HBA (Hemoglobin subunit alpha), Felis catus

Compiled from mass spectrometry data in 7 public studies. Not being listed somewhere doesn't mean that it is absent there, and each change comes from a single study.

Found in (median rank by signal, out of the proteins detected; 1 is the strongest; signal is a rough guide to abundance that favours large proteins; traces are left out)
* blood — rank 1 of 55 (1 study)
* adipose tissue — rank 4 of 350 (1 study)
* connective tissue — rank 13 of 1800 (1 study)
* renal medulla — rank 34 of 2400 (1 study)
* skeletal muscle — rank 44 of 2100 (1 study)
* brain — rank 44 of 1300 (1 study)
* oocytes — rank 84 of 3200 (1 study)
* heart — rank 50 of 530 (1 study)
* renal cortex — rank 110 of 2600 (1 study)

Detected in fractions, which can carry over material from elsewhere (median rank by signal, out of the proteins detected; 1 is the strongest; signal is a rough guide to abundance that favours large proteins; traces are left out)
* kidney, amyloid fibril extract — rank 75 of 390 (1 study)